Os01g0763600 (glycerophosphodiester phosphodiesterase), Oryza sativa

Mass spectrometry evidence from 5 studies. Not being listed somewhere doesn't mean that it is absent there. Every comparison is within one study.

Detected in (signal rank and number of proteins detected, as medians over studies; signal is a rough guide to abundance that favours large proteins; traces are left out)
  leaf: rank 2200 of 7500 (3 studies, 1900 to 3000)
  seedling: rank 2100 of 4200 (1 study)
  shoot: rank 2700 of 4300 (1 study)
  shoot (Oryza sativa with Rhizoctonia solani): rank 2700 of 4300 (1 study)

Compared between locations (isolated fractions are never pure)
  seed vs leaf — Oryza sativa — 4.3x lower (n=3)